**Lea protein (LOC732637), Glycine max [Q39873]**

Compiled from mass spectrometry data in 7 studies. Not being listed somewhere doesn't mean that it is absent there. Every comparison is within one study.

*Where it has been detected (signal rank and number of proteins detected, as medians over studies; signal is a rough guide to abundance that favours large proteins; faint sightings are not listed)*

- alternative protein food: no. 64 of 4300 (1 study)
- tempeh (microbial community with Glycine max): no. 43 of 1100 (1 study)
- radicle: no. 110 of 3100 (1 study)
- seed: no. 120 of 3500 (1 study)
- tofu: no. 91 of 1300 (1 study)
- soy milk: no. 45 of 160 (1 study)
- root: no. 600 of 5500 (1 study)

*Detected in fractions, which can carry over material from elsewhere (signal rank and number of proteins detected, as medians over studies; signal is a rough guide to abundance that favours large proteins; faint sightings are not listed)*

- seed, protein isolate: no. 46 of 220 (1 study)

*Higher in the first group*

- 50 mM CaCl2 vs water [radicles of germinating soybean seeds]: 1.9x (n=3)
- flooding (2 days) vs non-flooded, in wild type [roots including hypocotyl of 4-day-old soybean seedlings, cultivar Enrei]: 1.7x (n=3)
- flooding (2 days) vs non-flooded, in mutant line [roots including hypocotyl of 4-day-old soybean seedlings, flooding-tolerant mutant line]: 1.9x (n=3)